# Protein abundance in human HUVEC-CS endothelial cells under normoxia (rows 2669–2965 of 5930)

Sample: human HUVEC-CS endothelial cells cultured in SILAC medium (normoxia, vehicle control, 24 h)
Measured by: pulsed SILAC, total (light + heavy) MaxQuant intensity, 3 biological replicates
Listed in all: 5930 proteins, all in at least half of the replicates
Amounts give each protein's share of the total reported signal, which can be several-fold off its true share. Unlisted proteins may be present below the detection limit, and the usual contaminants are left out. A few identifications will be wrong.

DCP1A: 17 ppm; BICC1: 17 ppm; PIGS: 17 ppm; COASY: 17 ppm; DIP2B: 17 ppm; MRPL9: 17 ppm; DIAPH3: 17 ppm; CHMP1A: 17 ppm; HDDC2: 17 ppm; NUBP2: 17 ppm.
ELOVL5: 17 ppm; MRPL24: 17 ppm; PHIP: 17 ppm; CHAMP1: 17 ppm; TPRKB: 17 ppm; NTPCR: 17 ppm; EPG5: 17 ppm, detected in 2 of 3; BRK1: 17 ppm; PSMB10: 17 ppm; LMF2: 17 ppm.
CD81: 17 ppm; RRP15: 17 ppm; ANKRD52: 17 ppm; PEX14: 17 ppm; COMMD3-BMI1: 17 ppm; LAMTOR3: 17 ppm; ATP6AP2: 17 ppm; GOLGA4: 17 ppm; RBM26: 17 ppm; RNF2: 17 ppm.
ASL: 17 ppm; CDCA2: 17 ppm; RPP30: 17 ppm; GTF3C4: 17 ppm; CMSS1: 17 ppm; BCAT1: 17 ppm; MVK: 17 ppm; TRAM1: 17 ppm; MEMO1: 17 ppm; COA6: 17 ppm.
MBD3: 17 ppm; ROMO1: 17 ppm; LNPK: 17 ppm; SEC11A: 17 ppm; PRKACB: 17 ppm; NDUFA12: 17 ppm; ABHD11: 17 ppm; FARP2: 16 ppm; ITGB5: 16 ppm; DNAAF5: 16 ppm.
MAEA: 16 ppm; RFC1: 16 ppm; HIGD2A: 16 ppm; CDKAL1: 16 ppm; OSTC: 16 ppm, detected in 2 of 3; GIT2: 16 ppm; SHTN1: 16 ppm; TMEM263: 16 ppm; NOC2L: 16 ppm; RABEPK: 16 ppm.
MRPL47: 16 ppm; HLA-B: 16 ppm; USP48: 16 ppm; MFN2: 16 ppm; SWAP70: 16 ppm; UBIAD1: 16 ppm; HACD3: 16 ppm; NUP85: 16 ppm; FAM83D: 16 ppm; CFAP20: 16 ppm.
WDR45B: 16 ppm; GPHN: 16 ppm; ALDH1A3: 16 ppm; RNMT: 16 ppm; UTP18: 16 ppm; SKA3: 16 ppm; BCL10: 16 ppm; HTRA2: 16 ppm; SORBS3: 16 ppm; SLC25A15: 16 ppm.
MARK2: 16 ppm; AKAP9: 16 ppm; NBN: 16 ppm; SNX27: 16 ppm; SSBP1: 16 ppm; UBE2G2: 16 ppm; PURA: 16 ppm; RAB5B: 16 ppm; SUN1: 16 ppm; RASAL2: 16 ppm.
GNE: 16 ppm; NOL10: 16 ppm; CDK5RAP1: 16 ppm; HS2ST1: 16 ppm; CCDC18: 16 ppm; UBXN4: 16 ppm; SCAF4: 16 ppm; NR3C1: 16 ppm; INTS7: 16 ppm; DMD: 16 ppm.
UBE2A: 15 ppm; CAMSAP2: 15 ppm; FMNL2: 15 ppm; AACS: 15 ppm; TRRAP: 15 ppm; FNDC3B: 15 ppm; NUDT1: 15 ppm; ARIH2: 15 ppm; MRPL43: 15 ppm; XAB2: 15 ppm.
PRXL2B: 15 ppm; LTN1: 15 ppm; MMUT: 15 ppm; PDRG1: 15 ppm; CERT1: 15 ppm; EIF2B5: 15 ppm; TIMM23/TIMM23B: 15 ppm; NPTN: 15 ppm; KIRREL1: 15 ppm; NHLRC2: 15 ppm.
MBD2: 15 ppm; UTP3: 15 ppm; CCDC30: 15 ppm, detected in 2 of 3; TP53RK: 15 ppm; RABIF: 15 ppm; ALDH16A1: 15 ppm; RRN3: 15 ppm; SPECC1L: 15 ppm; IL6ST: 15 ppm; THUMPD3: 15 ppm.
MPP2: 15 ppm; ARHGAP11A: 15 ppm, detected in 2 of 3; PTCD3: 15 ppm; KDM1A: 15 ppm; RBPMS: 15 ppm; TRNT1: 15 ppm; LOXL2: 15 ppm; KDM2A: 15 ppm; NDRG1: 15 ppm; NUF2: 15 ppm.
NUBP1: 15 ppm; HARS2: 15 ppm; APOOL: 15 ppm; PDE6D: 15 ppm; SMURF2: 15 ppm; RNF213: 15 ppm; FIS1: 15 ppm; STRN3: 15 ppm; CNOT2: 15 ppm; ARID2: 15 ppm.
NELFA: 15 ppm; TBL1XR1: 15 ppm; THOC6: 15 ppm; CAMK2G: 15 ppm; RAF1: 15 ppm; NOP14: 15 ppm; CCDC51: 15 ppm; TUFT1: 15 ppm; NUMB: 15 ppm; EXOSC2: 15 ppm.
DCXR: 15 ppm; POTEJ: 15 ppm; EHBP1L1: 15 ppm; MTMR12: 15 ppm; TRIM56: 15 ppm; TSEN34: 15 ppm; NMNAT1: 15 ppm; PPP2R1B: 15 ppm; TOLLIP: 15 ppm; ESPL1: 15 ppm.
POLR3C: 15 ppm; PIK3R4: 15 ppm; ZNF281: 15 ppm; SUGP2: 15 ppm; CLASP1: 14 ppm; KNSTRN: 14 ppm; PWP2: 14 ppm; DIAPH2: 14 ppm; PEX19: 14 ppm; ZFPL1: 14 ppm.
PNPLA6: 14 ppm; PRRC1: 14 ppm; ME1: 14 ppm; LARP4B: 14 ppm; TMF1: 14 ppm; ANAPC1: 14 ppm; HNRNPLL: 14 ppm; AKAP8: 14 ppm; DOCK4: 14 ppm; TIMELESS: 14 ppm.
TOM1L1: 14 ppm; FRMD8: 14 ppm; UBE2Q1: 14 ppm; SLC16A3: 14 ppm; KIAA1143: 14 ppm; MRPL32: 14 ppm; TBL2: 14 ppm; SMAP: 14 ppm; LONP1: 14 ppm; TP53BP2: 14 ppm.
VRK2: 14 ppm; HSPA13: 14 ppm; IVD: 14 ppm; SCAF8: 14 ppm; MRPL53: 14 ppm; NUCB2: 14 ppm; CGAS: 14 ppm; NOL7: 14 ppm; RANBP10: 14 ppm; GPD1L: 14 ppm.
ANKRD17: 14 ppm; SENP3: 14 ppm; AP3S1: 14 ppm; PEX5: 14 ppm; CDK12: 14 ppm; C11orf68: 14 ppm; CASP3: 14 ppm; ATP6V1D: 14 ppm; UBLCP1: 14 ppm; ORC6: 14 ppm.
URB1: 14 ppm; NIF3L1: 14 ppm; SEPTIN6: 14 ppm; RB1: 14 ppm; SEC14L2: 14 ppm; CHEK1: 14 ppm; DDX41: 14 ppm; MRPL2: 14 ppm; KIF22: 14 ppm; BRIP1: 14 ppm.
SKA1: 14 ppm; NCAPG2: 14 ppm; CTCF: 14 ppm; MORF4L1: 14 ppm; ELOA: 14 ppm; TTF2: 14 ppm; MNAT1: 14 ppm; RAP1A: 14 ppm; THOC1: 14 ppm; MRPL16: 14 ppm.
MTA1: 14 ppm; VPS25: 14 ppm; SEPHS1: 14 ppm; EXOC2: 14 ppm; DNAJC13: 14 ppm; NIT1: 14 ppm; GLB1: 14 ppm; GAK: 14 ppm; MRPS18B: 14 ppm; MYD88: 14 ppm.
WTAP: 14 ppm; AUP1: 14 ppm; MRPL21: 14 ppm; GOSR2: 14 ppm; MED4: 14 ppm; WASH3P/WASH2P/WASH6P/…: 14 ppm; SNX8: 14 ppm; CRTAP: 14 ppm; PISD: 14 ppm; WIPF2: 13 ppm.
UBE4A: 13 ppm; LZTFL1: 13 ppm; RELCH: 13 ppm; SURF6: 13 ppm; NVL: 13 ppm; CCDC43: 13 ppm; KCTD5: 13 ppm; L2HGDH: 13 ppm; RRP7A: 13 ppm; DIDO1: 13 ppm.
SSU72: 13 ppm; NUDT19: 13 ppm; RBM19: 13 ppm; TRIM21: 13 ppm; COX7C: 13 ppm; GTF2B: 13 ppm; EED: 13 ppm; ADPGK: 13 ppm; MGLL: 13 ppm; PDCL3: 13 ppm.
LGALS3: 13 ppm; GABPA: 13 ppm; CKAP2: 13 ppm; HLA-C: 13 ppm; MRPL11: 13 ppm; THOC3: 13 ppm; COMMD8: 13 ppm; FAM114A2: 13 ppm; MPZL1: 13 ppm; HMCES: 13 ppm.
CHCHD4: 13 ppm; PIGK: 13 ppm; EMC3: 13 ppm; CHD1: 13 ppm; CYB5R1: 13 ppm; MSI2: 13 ppm; HMGCL: 13 ppm.